PA0015 (TPR repeat-containing protein PA0015) in Pseudomonas aeruginosa [Q9I7B1]

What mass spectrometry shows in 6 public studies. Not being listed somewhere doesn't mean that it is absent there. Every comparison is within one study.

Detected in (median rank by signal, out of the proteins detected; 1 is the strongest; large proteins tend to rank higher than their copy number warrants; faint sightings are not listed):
- cultured cells [rank 2200 of 3300 (4 studies, 1700 to 2300)]
- cultured cells (Pseudomonas aeruginosa with Pseudomonas phage phiKZ) [rank 2300 of 3300 (1 study)]

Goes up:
- 10 µM D3 vs DMSO [Pseudomonas aeruginosa PAO1 cells]: 1.9× (n=4)

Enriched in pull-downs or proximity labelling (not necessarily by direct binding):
- heme probe IW02 vs DMSO [probe-labelled, biotin-enriched proteins from Pseudomonas aeruginosa PAO1 cells]: 2.4× (n=4)